Title: rplW (Large ribosomal subunit protein uL23) in Escherichia coli [P0ADZ0]

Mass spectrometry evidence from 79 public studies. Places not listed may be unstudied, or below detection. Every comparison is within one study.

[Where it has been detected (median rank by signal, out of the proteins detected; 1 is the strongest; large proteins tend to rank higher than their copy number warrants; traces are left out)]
* cultured cells (Escherichia coli with Escherichia virus T7) [#110 of 2700 (1 study)]
* cultured cells (Escherichia coli with Escherichia phage hildybeyeler) [#110 of 2400 (1 study)]
* cultured cells (Escherichia coli with Eggerthella lenta) [#180 of 1300 (1 study)]
* cultured cells [#310 of 1700 (60 studies, middle half 180 to 530)]
* biofilm [#390 of 2100 (2 studies, 280 to 490)]
* cultured cells (Escherichia coli with Piromyces finnis) [#570 of 1600 (1 study)]
* adhered cells [#520 of 1000 (1 study)]
* SNU-C5 cells (Homo sapiens with Escherichia coli) [#5700 of 9100 (1 study)]

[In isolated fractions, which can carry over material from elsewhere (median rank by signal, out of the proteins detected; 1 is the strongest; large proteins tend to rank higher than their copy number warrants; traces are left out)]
* cultured cells, 50S ribosomal subunits [#32 of 560 (1 study)]
* cultured cells, 50S ribosomal particles [#40 of 860 (1 study)]
* cultured cells, OOPS interphase [#46 of 1100 (1 study)]
* cultured cells, 40S particles [#63 of 1000 (1 study)]
* cultured cells, soluble high molecular weight fraction [#85 of 1800 (1 study)]
* cultured cells, ribosomes [#33 of 260 (1 study)]
* cultured cells, extracellular vesicles [#86 of 660 (2 studies, 46 to 130)]
* cultured cells, biomineralized gold nanoparticles [#60 of 230 (1 study)]
* cultured cells, soluble fraction [#240 of 2100 (1 study)]
* cultured cells, insoluble fraction [#230 of 1500 (4 studies, 53 to 490)]
* cultured cells, membrane vesicles, gradient fraction 10 [#230 of 1100 (1 study)]
* cultured cells, protein aggregates [#360 of 2400 (1 study)]
* cultured cells, membrane vesicles, gradient fraction 11 [#340 of 1900 (1 study)]
* cultured cells, membranes [#320 of 1600 (2 studies, 220 to 420)]
* cultured cells, membrane vesicles [#310 of 1500 (1 study)]
* cultured cells, membrane vesicles, gradient fraction 7 [#380 of 2000 (1 study)]
* cultured cells, membrane vesicles, gradient fraction 6 [#390 of 2000 (1 study)]
* cultured cells, membrane vesicles, gradient fraction 8 [#400 of 2000 (1 study)]
* cultured cells, membrane vesicles, gradient fraction 5 [#440 of 2000 (1 study)]
* cultured cells, membrane vesicles, gradient fraction 4 [#490 of 2000 (1 study)]

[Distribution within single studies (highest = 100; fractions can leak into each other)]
* fractions of cultured cells: membrane vesicles, gradient fraction 11 100, membrane vesicles, gradient fraction 10 95, membrane vesicles, gradient fraction 7 93, membrane vesicles 91, down to membrane vesicles, gradient fraction 3 58
* fractions of cultured cells: Tris/SDS-soluble fraction 100, Tris/Triton X-100-soluble fraction 78

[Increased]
* Escherichia coli BW25113 cells grown in Mueller Hinton broth, stationary phase | tolC ybjP double deletion vs wild type, stationary phase | 2.8-fold (n=3)
* human SNU-C5 colorectal cancer cells | EPEC-0 infection (2 h) vs uninfected | 12-fold (n=2)
* human SNU-C5 colorectal cancer cells | EPEC-1 infection (2 h) vs uninfected | 67-fold (n=2)
* human SNU-C5 colorectal cancer cells | EPEC-2 infection (2 h) vs uninfected | 43-fold (n=2)
* human SNU-C5 colorectal cancer cells | EPEC-1 TirAA infection (2 h) vs uninfected | 81-fold (n=2)

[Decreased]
* Escherichia coli BW25113 cultures carrying the pMW118 vector | ssrA deletion vs wild type, both with pMW118 vector | 1.6-fold (n=3)
* Escherichia coli W3110 Δrha cells carrying a rhamnose-inducible expression vector, grown in LB | periplasmic hGH production (DsbA signal peptide) vs empty vector | 1.7-fold (n=3)
* 20S particles from sucrose gradients of Escherichia coli K-12 cells vs 30S ribosomal particles from sucrose gradients of Escherichia coli K-12 cells | 20S particles vs 30S particles, both in rneΔMTS strain | 8.6-fold (n=3)
* Escherichia coli K-12 DH5α cells grown in M9LB medium | early stationary phase vs exponential phase | 1.5-fold (n=3)
* OOPS interphase (protein-RNA adducts) from UV-cross-linked Escherichia coli K-12 DH5α cells grown in M9LB medium | early stationary phase vs exponential phase | 1.4-fold (n=3)
* OOPS interphase (protein-RNA adducts) from UV-cross-linked Escherichia coli cells | RNase digestion vs no RNase | 3-fold (n=4)
* Escherichia coli BW25113 cells grown anaerobically in LB with nitrate | tusA deletion vs wild type | 1.6-fold (n=3)
* engineered formatotrophic Escherichia coli K4 strains | evolved K4Me1 vs K4e parental strain | 1.6-fold (n=3)
* engineered formatotrophic Escherichia coli K4 strains | evolved K4Me2 vs K4e parental strain | 2.2-fold (n=3)
* Escherichia coli BW25113 cells grown in M9 minimal medium | argR deletion vs wild type, both in glucose plus L-arginine | 2.7-fold (n=3)
* engineered E. coli strain MX203 cultures | 0.5 mM IPTG vs no IPTG, phaB plasmid | 1.6-fold (n=3)

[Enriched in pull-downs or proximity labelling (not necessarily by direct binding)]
* soluble lysate of Escherichia coli on Ni-NTA columns | Resc4 pull-down vs column without bait | 4.3-fold (n=2)
* pull-downs from Escherichia coli MG1655 lysate with immobilized DXPS-ABP 1 adducts | DXPS-ABP 1 adduct pull-down vs biotin control | 2.2-fold (n=3, technical repeats)

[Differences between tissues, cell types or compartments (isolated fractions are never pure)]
* Escherichia coli K-12 MG1655 cells grown in LB to early stationary phase | Tris/Triton X-100-soluble fraction vs Tris-soluble fraction | quantified only in Triton-soluble (n=3)
* Escherichia coli cultured cells | outer membrane vesicles vs parent whole bacteria | 5.4-fold higher (n=3)